PHOX3 Protein PHOX3 in Arabidopsis thaliana

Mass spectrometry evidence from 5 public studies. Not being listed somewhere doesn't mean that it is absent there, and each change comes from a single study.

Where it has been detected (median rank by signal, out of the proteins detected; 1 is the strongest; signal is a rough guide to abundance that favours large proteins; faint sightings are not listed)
  seedling [no. 2700 of 6300 (2 studies, 990 to 4500)]
  whole plant [no. 5000 of 8400 (2 studies, 3600 to 6400)]

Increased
  Arabidopsis thaliana plants | nitrogen starvation vs control with nitrogen, in atg5 knockout | 1.5x (n=4)

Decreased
  seeds of Arabidopsis thaliana accession Cvi-0 vs seeds of Arabidopsis thaliana accession Col-0 | Cvi-0 vs Col-0, imbibed seeds, monosomal fraction | 2.8x (n=3)